## Vkorc1l1 (Vitamin K epoxide reductase complex subunit 1-like protein 1), Rattus norvegicus [Q6TEK3]

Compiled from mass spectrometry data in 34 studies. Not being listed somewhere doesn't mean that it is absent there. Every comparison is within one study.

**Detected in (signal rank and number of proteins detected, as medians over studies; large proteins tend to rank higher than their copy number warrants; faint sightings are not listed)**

* bone marrow mesenchymal stromal cells  #1100 of 7300 (1 study)
* cultured neuronal cells  #1800 of 6300 (1 study)
* INS-1E cells  #2700 of 10000 (1 study)
* NR8383 cells  #2200 of 6000 (1 study)
* cortical neurons  #1700 of 3300 (2 studies, 730 to 2700)
* liver  #2000 of 3500 (7 studies, 1200 to 4000)
* spinal cord  #2400 of 4900 (3 studies, 1100 to 2900)
* cerebral cortex  #2200 of 3900 (1 study)
* INS-1 832/13 cells  #2100 of 3200 (1 study)
* oligodendrocyte precursor cells  #2100 of 3400 (1 study)
* R28 cells  #2600 of 4200 (1 study)
* frontal cortex  #3200 of 6700 (1 study)
* lateral septum  #2400 of 3800 (1 study)
* kidney tubules  #3100 of 5900 (1 study)
* hippocampus  #3700 of 8000 (3 studies, 3600 to 4500)
* brain  #2600 of 3900 (3 studies, 2200 to 4500)
* atrial cardiomyocytes  #2900 of 4400 (1 study)
* glomerulus  #3500 of 6200 (1 study)
* neurointermediate lobe of pituitary  #4600 of 7000 (1 study)

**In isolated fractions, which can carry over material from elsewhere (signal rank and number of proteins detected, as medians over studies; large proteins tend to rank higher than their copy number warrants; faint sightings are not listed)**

* liver, microsomes  #650 of 5400 (1 study)
* INS-1E cells, membranes  #1400 of 9300 (1 study)

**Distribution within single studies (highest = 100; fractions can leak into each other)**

* fractions of INS-1E cells: membranes 100, whole 51, nucleus 23

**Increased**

* angiotumoroid (tumor cells plus microvascular fragments) vs tumor cell spheroid — angiotumoroids of primary rat breast tumor cells co-cultured with adipose-derived microvascular fragments in low-attachment culture vs spheroids of primary rat breast tumor cells grown in low-attachment culture — 1.6-fold (n=4)

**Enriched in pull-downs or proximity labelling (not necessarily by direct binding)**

* UV crosslinking vs no UV, after pacSph labelling — streptavidin pull-downs of pacSph-labelled sphingolipid-protein complexes from Sgpl1-knockout rat Ins1E cells — 8.2-fold (n=4, technical repeats)

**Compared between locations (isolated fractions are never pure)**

* membrane fraction vs total lysate — Rattus norvegicus INS-1E cells — 1.6-fold higher (n=3)
* nucleus vs total lysate — Rattus norvegicus INS-1E cells — 2.2-fold lower (n=3)